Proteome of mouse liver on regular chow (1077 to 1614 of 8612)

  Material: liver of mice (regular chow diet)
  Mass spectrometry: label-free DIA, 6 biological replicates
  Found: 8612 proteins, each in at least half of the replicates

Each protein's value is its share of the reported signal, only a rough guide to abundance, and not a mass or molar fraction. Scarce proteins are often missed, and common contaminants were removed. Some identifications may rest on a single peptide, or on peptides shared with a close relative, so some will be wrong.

rank,gene,share (ppm),detected_in
1077,Gm2a,94,6/6
1078,Lactb,93,6/6
1079,Psmd1,93,6/6
1080,Apmap,93,6/6
1081,Man2a1,93,6/6
1082,Tardbp,93,6/6
1083,Itpa,93,6/6
1084,Tmem30a,93,6/6
1085,Mpc2,93,6/6
1086,Shpk,93,6/6
1087,Ndufa13,92,6/6
1088,Tdo2,92,6/6
1089,Rbmx,92,6/6
1090,Sumo2,92,6/6
1091,Acp5,92,6/6
1092,Psmb3,92,6/6
1093,Acad9,92,6/6
1094,Thnsl2,92,6/6
1095,Anxa2,92,6/6
1096,Psmc1,92,6/6
1097,Septin9,91,6/6
1098,Fggy,91,6/6
1099,Akr1c12,91,6/6
1100,Dhcr24,91,6/6
1101,Hnrnpa1,91,6/6
1102,Srsf7,91,6/6
1103,Tmco1,91,6/6
1104,Msn,90,6/6
1105,Ppm1a,90,6/6
1106,Syncrip,90,6/6
1107,Gsdmd,90,6/6
1108,Stbd1,90,6/6
1109,Mug2,89,6/6
1110,Etf1,89,6/6
1111,Dhx9,89,6/6
1112,Napa,89,6/6
1113,Adss2,89,6/6
1114,Col6a3,89,6/6
1115,Mars1,89,6/6
1116,Upb1,88,6/6
1117,Hmgcs1,88,6/6
1118,Khdrbs1,88,6/6
1119,Timm44,87,6/6
1120,Lmf1,87,6/6
1121,Eppk1,87,6/6
1122,Atic,87,6/6
1123,Nomo1,87,6/6
1124,Rab5c,87,6/6
1125,Myo1b,87,6/6
1126,Nfib,86,6/6
1127,Arl8b,86,6/6
1128,Cdh2,86,6/6
1129,Abce1,86,6/6
1130,Tln1,85,6/6
1131,Sec11a,85,6/6
1132,Cyp3a25,85,6/6
1133,Dnaja1,85,6/6
1134,Sptbn1,85,6/6
1135,Khsrp,85,6/6
1136,Anpep,85,6/6
1137,Apool,85,6/6
1138,Agpat2,85,6/6
1139,Jup,84,6/6
1140,Carhsp1,84,6/6
1141,Slc31a1,84,6/6
1142,Nfu1,84,6/6
1143,Scrn2,84,6/6
1144,Pfkfb1,84,6/6
1145,Mbl1,83,6/6
1146,Pon3,83,6/6
1147,Sacm1l,83,6/6
1148,Acaca,83,6/6
1149,Nudc,83,6/6
1150,Ehd3,83,6/6
1151,Agpat3,83,6/6
1152,Serpina1c,83,4/6
1153,Erap1,83,6/6
1154,Ndufb4,83,6/6
1155,Synj2bp,82,6/6
1156,Ppme1,82,6/6
1157,Fcgr2,82,6/6
1158,Bzw1,82,6/6
1159,Actr1a,82,6/6
1160,Slc25a45,82,6/6
1161,Cap1,81,6/6
1162,Hspa1l,81,6/6
1163,Arpc1b,81,6/6
1164,Amt,81,6/6
1165,Inhca,81,6/6
1166,Srp68,81,6/6
1167,Myg1,81,6/6
1168,Apob,81,3/6
1169,Dync1h1,81,6/6
1170,Pex14,81,6/6
1171,Spcs1,80,6/6
1172,Gusb,80,6/6
1173,Rars1,80,6/6
1174,Scly,80,6/6
1175,Sts,80,6/6
1176,Psmb8,80,6/6
1177,Sec63,79,6/6
1178,Copg2,79,6/6
1179,Retsat,79,6/6
1180,Sec24a,79,6/6
1181,Cfh,79,6/6
1182,Plec,79,6/6
1183,Ctsc,79,6/6
1184,Hsd3b7,79,6/6
1185,Tpp2,78,6/6
1186,Ndufv3,78,6/6
1187,Aox1,78,6/6
1188,Slc67a1,78,6/6
1189,Upp2,78,6/6
1190,Pmpcb,78,6/6
1191,Sf3b1,78,6/6
1192,Eif1,78,6/6
1193,Dnaja3,78,6/6
1194,Gars1,78,6/6
1195,Ranbp1,78,6/6
1196,Rab9a,77,6/6
1197,Psmd12,77,6/6
1198,As3mt,77,6/6
1199,Creg1,76,6/6
1200,Rdh16,76,6/6
1201,Pcyox1,76,6/6
1202,Eif5b,76,6/6
1203,Pdhx,76,6/6
1204,Farsa,76,6/6
1205,Vps4b,75,6/6
1206,Rbbp9,75,6/6
1207,Asph,75,6/6
1208,Tagln2,75,6/6
1209,Slc16a1,75,6/6
1210,Psmd9,75,6/6
1211,Psmd6,75,6/6
1212,Srp72,75,6/6
1213,Tomm70,75,6/6
1214,Nolc1,74,6/6
1215,Ca1,74,6/6
1216,Usp14,74,6/6
1217,Poldip2,74,6/6
1218,Rab2a,74,6/6
1219,Uggt1,74,6/6
1220,Ctnnd1,73,6/6
1221,Snrpg,73,6/6
1222,Abcc2,73,6/6
1223,Fabp4,73,6/6
1224,Timm50,73,6/6
1225,Elavl1,73,6/6
1226,Rmdn1,73,6/6
1227,Pon2,72,6/6
1228,Naga,72,6/6
1229,Ddx5,72,6/6
1230,Iars2,72,6/6
1231,Eloc,72,6/6
1232,QNG1,72,6/6
1233,S100a13,72,6/6
1234,Apoa4,71,6/6
1235,Nfs1,71,6/6
1236,Mecr,71,6/6
1237,Gstm4,71,6/6
1238,Urod,71,6/6
1239,Rdh9,71,6/6
1240,Mtnd4,71,6/6
1241,Mtco1,71,6/6
1242,Sfxn2,71,6/6
1243,Rpl28,71,6/6
1244,Eif2s3x,70,6/6
1245,Arfgap2,70,6/6
1246,Slc33a1,70,6/6
1247,Tmed2,70,6/6
1248,Ostc,70,6/6
1249,Eif4b,70,6/6
1250,Tmed4,70,6/6
1251,Ces2g,70,6/6
1252,Nap1l1,70,6/6
1253,Pdlim1,70,6/6
1254,Nop56,70,6/6
1255,Lmnb1,70,6/6
1256,Tor1aip2,70,6/6
1257,Capn2,70,6/6
1258,Abcf1,70,6/6
1259,Pmpca,69,6/6
1260,Naxd,69,6/6
1261,Lamp2,69,6/6
1262,Arpc3,69,6/6
1263,Snrnp70,69,6/6
1264,Gfm1,69,6/6
1265,Cald1,69,6/6
1266,Clic1,69,6/6
1267,Cutc,69,6/6
1268,Mri1,68,6/6
1269,Gck,68,6/6
1270,Upf1,68,6/6
1271,Park7,68,6/6
1272,Prpf19,68,6/6
1273,Dhx15,68,6/6
1274,Aldh16a1,68,6/6
1275,Eif3l,68,6/6
1276,Cox5a,68,6/6
1277,Nmt1,68,6/6
1278,Cyp2c68,68,6/6
1279,Fkbp11,68,6/6
1280,Aimp1,68,6/6
1281,Apoc1,68,6/6
1282,Slc37a4,68,6/6
1283,Scrn3,67,6/6
1284,Cmas,67,6/6
1285,Cd38,67,6/6
1286,Eif2s2,67,6/6
1287,Ssb,67,6/6
1288,Dnm2,67,6/6
1289,Slc6a12,67,6/6
1290,Cdc37,67,6/6
1291,Memo1,67,6/6
1292,Ube2i,67,6/6
1293,Mbl2,67,6/6
1294,Cars1,66,6/6
1295,Apoo,66,6/6
1296,Coro1b,66,6/6
1297,Ighg1,66,6/6
1298,Itgb1,66,6/6
1299,Pdap1,66,6/6
1300,Capza1,66,6/6
1301,Ppm1b,66,6/6
1302,Man1a1,66,6/6
1303,Kpna3,65,6/6
1304,Clic4,65,6/6
1305,Gcn1,65,6/6
1306,Snx2,65,6/6
1307,Snrpd2,65,6/6
1308,Entpd5,65,6/6
1309,Snu13,65,6/6
1310,Hexb,65,6/6
1311,Dera,64,6/6
1312,Ctsa,64,6/6
1313,Sec24c,64,6/6
1314,Sptbn2,64,6/6
1315,Reep6,64,6/6
1316,Sephs1,64,6/6
1317,Ap1m1,64,6/6
1318,Rpl11,64,6/6
1319,Idh3b,64,6/6
1320,Mbnl2,64,6/6
1321,Stoml2,64,6/6
1322,Psmd13,64,6/6
1323,Coq7,64,6/6
1324,Rab5b,64,6/6
1325,Mat2a,64,6/6
1326,Acsf3,64,6/6
1327,Eif4e,64,6/6
1328,Iscu,64,6/6
1329,Ipo7,63,6/6
1330,Arl1,63,6/6
1331,Mcfd2,63,6/6
1332,Atp6v1a,63,6/6
1333,Npepps,63,6/6
1334,Hebp1,63,6/6
1335,Srpra,63,6/6
1336,G3bp1,63,6/6
1337,Npepl1,63,6/6
1338,Kif13b,63,6/6
1339,Ppcs,63,6/6
1340,Mtap,63,6/6
1341,A1cf,62,6/6
1342,Them4,62,6/6
1343,Cops4,62,6/6
1344,Yars1,62,6/6
1345,Hspb8,62,6/6
1346,Acot12,62,6/6
1347,Elovl2,62,6/6
1348,Rpl35,62,6/6
1349,Sdf2l1,62,6/6
1350,Dpysl2,62,6/6
1351,Tm7sf2,62,6/6
1352,Abcg2,62,6/6
1353,Prps1,62,6/6
1354,Pdcd6ip,62,6/6
1355,Tmed7,62,6/6
1356,Txndc12,62,6/6
1357,Nt5c,62,6/6
1358,Pafah2,61,6/6
1359,Eif3g,61,6/6
1360,Caprin1,61,6/6
1361,Naa30,61,6/6
1362,Bag3,61,6/6
1363,Nags,61,6/6
1364,Mtx1,61,6/6
1365,Prkar1a,61,6/6
1366,Snx5,60,6/6
1367,Phyhd1,60,6/6
1368,Fads1,60,6/6
1369,Srprb,60,6/6
1370,Eif3m,60,6/6
1371,Tmem135,60,6/6
1372,Rab6a,60,6/6
1373,Ptma,60,6/6
1374,Rab5a,60,6/6
1375,Ergic1,60,6/6
1376,Anxa11,60,6/6
1377,Faf2,60,6/6
1378,Ddi2,60,6/6
1379,Ube2m,60,6/6
1380,Naglu,60,6/6
1381,Aimp2,60,6/6
1382,Pcbd2,60,6/6
1383,Gaa,59,6/6
1384,Apex1,59,6/6
1385,Ralb,59,6/6
1386,Gss,59,6/6
1387,Sdhc,59,6/6
1388,Gmfb,59,6/6
1389,Urad,59,6/6
1390,Creld2,59,6/6
1391,Eif3i,59,6/6
1392,Eif1ax,59,6/6
1393,H2-Q7/H2-Q9,59,6/6
1394,Twf1,58,6/6
1395,Otub1,58,6/6
1396,Ldah,58,6/6
1397,Qars1,58,6/6
1398,Dync1i2,58,6/6
1399,Fdxr,58,6/6
1400,Slc25a21,58,6/6
1401,Opa1,58,6/6
1402,Lima1,58,6/6
1403,Armc1,58,6/6
1404,Tpm1,58,6/6
1405,Krt7,58,6/6
1406,Txn2,57,6/6
1407,Mavs,57,6/6
1408,Enpep,57,6/6
1409,Metap1,57,6/6
1410,Alyref,57,6/6
1411,Ipo5,57,6/6
1412,Slc35a3,57,6/6
1413,Nono,57,6/6
1414,Rad23a,57,6/6
1415,Uap1,57,6/6
1416,Fdft1,57,6/6
1417,RTRAF,57,6/6
1418,Ghitm,57,6/6
1419,G6pc1,57,6/6
1420,Rbbp4,56,6/6
1421,Npc2,56,6/6
1422,Ube2d1,56,6/6
1423,Uqcrh,56,6/6
1424,Ubxn1,56,6/6
1425,Adsl,56,6/6
1426,Atp6v1g1,56,6/6
1427,Ccdc47,56,6/6
1428,Htatip2,56,6/6
1429,Pabpc4,56,6/6
1430,Hpgd,56,6/6
1431,Hnrnpab,56,6/6
1432,Ndufaf3,56,6/6
1433,Gimap4,56,6/6
1434,Larp4,56,6/6
1435,Gnpnat1,56,6/6
1436,Stat1,56,6/6
1437,Gamt,55,6/6
1438,Hsd17b7,55,6/6
1439,Larp1,55,6/6
1440,Ppp1ca,55,6/6
1441,Slc22a1,55,6/6
1442,Nop58,55,6/6
1443,Txnrd2,55,6/6
1444,Gmppb,55,6/6
1445,Ap1g1,55,6/6
1446,Taco1,55,6/6
1447,Ubfd1,55,6/6
1448,Tm9sf3,55,6/6
1449,Ndufb6,55,6/6
1450,Abca6,55,6/6
1451,Gba1,55,6/6
1452,Tomm40,55,6/6
1453,Ero1a,55,6/6
1454,Blvra,54,6/6
1455,Sorbs2,54,6/6
1456,Lpcat3,54,6/6
1457,Tm9sf4,54,6/6
1458,Hars1,54,6/6
1459,Lum,54,6/6
1460,Rsu1,54,6/6
1461,Tor1aip1,54,6/6
1462,Mia2,54,6/6
1463,Lmnb2,54,6/6
1464,Slc25a42,54,6/6
1465,Emc1,54,6/6
1466,Naa15,54,6/6
1467,Mgll,54,6/6
1468,Usp10,54,6/6
1469,Samhd1,53,6/6
1470,Psmd5,53,6/6
1471,Ddx39a,53,6/6
1472,Epb41,53,6/6
1473,Sbds,53,6/6
1474,Itih2,53,6/6
1475,Chordc1,53,6/6
1476,Coa7,53,6/6
1477,Pitpnb,53,6/6
1478,Dnajc11,53,6/6
1479,Pdcd6,53,6/6
1480,Spryd4,53,6/6
1481,Rbp1,53,6/6
1482,Hnrnpul2,53,6/6
1483,Pex11a,53,6/6
1484,Gmps,52,6/6
1485,Timm8b,52,6/6
1486,Ppp2cb,52,6/6
1487,Atl3,52,6/6
1488,Myo18a,52,6/6
1489,Ahnak,52,6/6
1490,Snrpd1,52,6/6
1491,Gspt1,52,6/6
1492,Slco2b1,52,6/6
1493,Srp54,52,6/6
1494,Hsdl2,52,6/6
1495,Cops7a,52,6/6
1496,F2,52,6/6
1497,Cr1l,52,6/6
1498,Rps5,52,6/6
1499,Gda,52,6/6
1500,Mcts1,52,6/6
1501,Prpf6,52,6/6
1502,Mapk1,52,6/6
1503,Sult1b1,52,6/6
1504,Glrx5,51,6/6
1505,Dnaja2,51,6/6
1506,Cops2,51,6/6
1507,Pfkl,51,6/6
1508,Mvk,51,6/6
1509,Cyp4a14,51,6/6
1510,Wbp2,51,6/6
1511,Wars1,51,6/6
1512,Q9CYS6,51,6/6
1513,Chmp4b,51,6/6
1514,Ilf2,51,6/6
1515,Mat2b,51,6/6
1516,Gar1,51,6/6
1517,Prelp,51,6/6
1518,Pcyt1a,51,6/6
1519,Slc29a1,51,6/6
1520,Sntb1,51,6/6
1521,Hsph1,51,6/6
1522,Soat2,51,6/6
1523,Tpm4,51,6/6
1524,Eif4a3,51,6/6
1525,Cp,51,6/6
1526,Ndufaf4,51,6/6
1527,Slc4a1,51,6/6
1528,Pemt,50,6/6
1529,C4b,50,6/6
1530,Septin7,50,6/6
1531,Stard5,50,6/6
1532,Asah1,50,6/6
1533,Plpp3,50,6/6
1534,Atg3,50,6/6
1535,Etnk2,50,6/6
1536,Prkacb,50,6/6
1537,Opa3,50,6/6
1538,Cisd2,50,6/6
1539,Stat3,50,6/6
1540,Picalm,50,6/6
1541,U2af2,50,6/6
1542,Ap1s1,50,6/6
1543,Dcaf11,50,6/6
1544,Ilk,50,6/6
1545,Cstb,49,6/6
1546,Acad12,49,6/6
1547,Steap4,49,6/6
1548,Tsn,49,6/6
1549,Gch1,49,6/6
1550,Idh3g,49,6/6
1551,Pafah1b2,49,6/6
1552,Arsb,49,6/6
1553,Abcb7,49,6/6
1554,Matr3,49,6/6
1555,Rac2,49,6/6
1556,Csde1,49,6/6
1557,Casp3,49,6/6
1558,Slc26a1,49,6/6
1559,Map4,49,6/6
1560,Atg7,49,6/6
1561,Lrp1b,49,6/6
1562,Afg3l2,49,6/6
1563,Dnm1l,49,6/6
1564,Sec23ip,48,6/6
1565,Pdlim5,48,6/6
1566,M6pr,48,6/6
1567,Fermt2,48,6/6
1568,Prkar2a,48,6/6
1569,Nedd8,48,6/6
1570,Drg1,48,6/6
1571,Clpx,48,6/6
1572,Oxsm,48,6/6
1573,Map2k2,48,6/6
1574,Ndufa2,48,6/6
1575,Gnas,48,6/6
1576,Dad1,48,6/6
1577,Ufl1,48,6/6
1578,Anp32b,48,6/6
1579,Rer1,48,6/6
1580,Lars1,48,6/6
1581,Tbl2,47,6/6
1582,Usp9x,47,6/6
1583,Ifi35,47,6/6
1584,Hspa1b/Hspa1a,47,6/6
1585,Vtn,47,6/6
1586,Dap3,47,6/6
1587,Rab21,47,6/6
1588,Tnpo1,47,6/6
1589,Eps8l2,47,6/6
1590,Tmem11,47,6/6
1591,Ociad1,47,6/6
1592,Atp6v1b2,47,6/6
1593,Gsn,47,6/6
1594,Dctn2,47,6/6
1595,Rnps1,47,6/6
1596,Cops3,47,6/6
1597,Hmox2,47,6/6
1598,Dtx3l,47,6/6
1599,Tat,47,6/6
1600,Hdac2,47,6/6
1601,Grb14,47,6/6
1602,Elob,47,6/6
1603,Galt,47,6/6
1604,Itga1,46,6/6
1605,Calml4,46,5/6
1606,Coq6,46,6/6
1607,Acnat1,46,6/6
1608,Osbpl1a,46,6/6
1609,Hspg2,46,6/6
1610,Phlda1,46,6/6
1611,C8a,46,6/6
1612,Ruvbl1,46,6/6
1613,Nnmt,46,6/6
1614,Get3,46,6/6